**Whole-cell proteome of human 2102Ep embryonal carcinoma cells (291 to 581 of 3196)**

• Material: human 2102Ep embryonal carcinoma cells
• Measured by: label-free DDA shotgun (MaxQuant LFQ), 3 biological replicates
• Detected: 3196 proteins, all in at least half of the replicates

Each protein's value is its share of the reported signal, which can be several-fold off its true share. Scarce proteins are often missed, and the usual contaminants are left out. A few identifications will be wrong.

Gene,Abundance (ppm)
SRSF1,680
SRSF3,680
PRPF19,680
XPO1,680
RPL14,670
MSH6,670
RARS1,670
SLC25A5,670
PYGB,670
DNMT3B,670
ENO2,660
RPLP1,660
RBBP4,660
DHX15,660
EIF3B,660
RPL13A,650
ST13/ST13P5/ST13P4,650
TALDO1,650
PSMD1,650
RRBP1,640
LARS1,640
HNRNPF,630
YBX1,630
SSB,630
EEF1B2,630
RPL22,620
PRDX3,620
RPL9,620
PDCD6IP,620
SF3B3,620
CAPZB,610
CSTB,600
EIF2S3/EIF2S3B,600
HUWE1,600
SF3B1,600
CACYBP,600
DARS1,600
RPL32,600
SARS1,590
PSMA7,590
VAT1,590
HADHB,580
PRMT1,580
DDX1,580
ACTR3,580
EIF4G1,580
GCN1,580
DDX17,570
MYL6,570
GFPT1,570
RAB7A,570
PSMA1,570
APEX1,570
DPYSL2,570
PSIP1,570
PSMD11,570
HMGA1,570
RANBP1,570
RPL19,570
DDOST,570
RPL35,560
LRRC59,560
HINT1,560
NAMPT,560
HNRNPR,560
SNRNP200,560
TCEA1,550
C1QBP,550
PSMD3,550
ACOT7,550
MCM3,550
IPO5,540
MSH2,540
TOP1,540
HSPE1-MOB4,540
YARS1,530
HNRNPAB,530
AP2B1,530
SNRPD2,530
DDB1,530
RPL28,530
CALU,530
CTNNA1,530
NUDC,530
RCN1,530
PLIN3,520
SFN,520
ATP2A2,520
UBE2N,520
ADH5,520
RPS25,520
MCM4,520
L1TD1,520
SEPTIN2,510
PSMA6,510
AK2,510
EFTUD2,510
DDX21,510
RPL21,500
CYB5R3,500
NLRP2,500
ATP5PO,500
VARS1,500
SEPTIN7,490
SOD1,490
PSMC4,490
HNRNPA0,490
TPM4,490
RPL31,490
RPS17,490
MCM6,490
SNRPD1,480
MACF1,480
KPNA2,480
RPL17,480
RTCB,480
PSMC5,480
LCP1,480
RPS14,480
PPA1,470
NUTF2,470
COPB2,470
CHD4,470
BSG,470
G6PD,470
MCM7,460
U2AF2,460
ACO2,460
SNU13,460
MAPRE1,460
HSD17B10,460
TMPO,450
PSMA5,450
MCM5,450
KHDRBS1,450
IARS1,450
SRSF2,450
NOP2,440
PSMC6,440
SF3B2,440
PSMB5,440
GLO1,440
QARS1,440
RPL24,440
ALDH7A1,440
PSMC2,440
ARHGDIA,440
FKBP1A,440
SSBP1,440
TUBB8,440
COL6A3,430
PPM1G,430
COPB1,430
ITGB1,430
LONP1,430
RPS6,430
HSD17B4,420
MARS1,420
FBL,420
HMGB3,420
TUBB6,420
RPL34,420
TXNDC5,420
SEPTIN9,410
TUBA1C,410
PSMD13,410
SF3A1,410
SRSF7,400
H2AZ2/H2AZ1,400
SLIRP,400
HMGB2,400
CLIC4,400
EIF3C/EIF3CL,400
PSMB1,400
PSMC1,400
LRRC47,390
ZYX,390
MAP4,390
MCM2,390
HSPH1,390
RAB1A,390
EIF3I,390
USP7,380
AKR1A1,380
LTA4H,380
H2BC21/H2BC3/H2BC17/…,380
ELAVL1,380
CTNNB1,380
FH,380
GDF3,380
IPO7,380
QPRT,370
YARS2,370
CLTA,370
COPG1,370
ARPC2,370
PRDX5,370
CORO1C,370
PSMA4,360
ALPL,360
LMNB2,360
RAD23B,360
SRSF6,360
CD9,360
RSL1D1,360
RPS24,360
SEPTIN11,360
TAGLN,350
RTN4,350
PSMC3,350
RHOA,350
EPB41L2,350
RPL29,350
KARS1,350
CNBP,350
RPS10,350
EIF2S1,340
ALYREF,340
SUMO2,340
CNDP2,340
RUVBL1,340
CBX3,340
TBCA,340
CRABP2,340
TPR,340
COL6A1,340
PSMB4,340
TFRC,340
TCOF1,340
DYNLL1,340
RPS26/RPS26P11,340
RNH1,340
SNRPN/SNRPB,340
SUB1,340
AP2A1,340
MAT2A,330
DLD,330
RPL36,330
SAMHD1,330
GLRX3,330
GTF2I,330
GSPT1,330
ATP6V1A,330
PRPS1,330
ARCN1,330
NACA,330
GOT1,330
SERPINB6,330
EIF6,330
FTH1,330
MVP,320
NOP58,320
ACTR2,320
PPP2CA,320
SUPT16H,320
HNRNPUL1,320
RPL35A,320
USO1,320
MAGOHB,320
SNRNP70,310
DSTN,310
PSMD6,310
PGLS,310
DBN1,310
BCAP31,310
TRAP1,310
NUDT21,310
RUVBL2,310
VAPA,310
EIF3D,310
IMMT,310
SNRPA,310
PSMB3,300
UBE2I,300
TPT1,300
SEC31A,300
PDHB,300
RPS15,300
MYH10,300
PDHA1,300
AGL,300
ARMT1,300
NOP56,290
IGF2BP3,290
GSN,290
BOLA2,290
PSMD14,290
NSUN2,290
ATP1B3,290
ETF1,290
SLC3A2,290